CG3817 RRP15-like protein, Drosophila melanogaster

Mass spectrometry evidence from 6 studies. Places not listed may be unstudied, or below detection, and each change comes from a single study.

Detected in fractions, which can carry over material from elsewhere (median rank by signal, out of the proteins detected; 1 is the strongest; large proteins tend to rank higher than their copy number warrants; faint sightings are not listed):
- L2-4 cells, final pellet | no. 340 of 3300 (1 study)
- Kc167 cells, nucleus | no. 750 of 3600 (1 study)
- embryo, nucleus | no. 1000 of 3600 (1 study)

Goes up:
- Drosophila S2R+ cells; Fl(2)d knockdown vs lacZ control knockdown: 1.6× (n=4)
- Drosophila S2R+ cells; Virilizer knockdown vs lacZ control knockdown: 1.6× (n=4)

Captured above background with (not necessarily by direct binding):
- anti-FLAG pull-downs from Drosophila melanogaster ovaries; H2A.Z-FlagHA pull-down vs control pull-down: quantified only in H2A.Z bait (n=3)

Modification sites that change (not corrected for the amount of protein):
- K108 SUMOylation (diGly remnant on lysine) (Q9VFE6): ovaries of adult Drosophila melanogaster, Ni-affinity purified and K-GG enriched; 6xHis-SUMO-TR pull-down vs wild-type control pull-down: quantified only in His-SUMO (n=3)
- K96 SUMOylation (diGly remnant on lysine) (Q9VFE6): ovaries of adult Drosophila melanogaster, Ni-affinity purified and K-GG enriched; 6xHis-SUMO-TR pull-down vs wild-type control pull-down: quantified only in His-SUMO (n=3)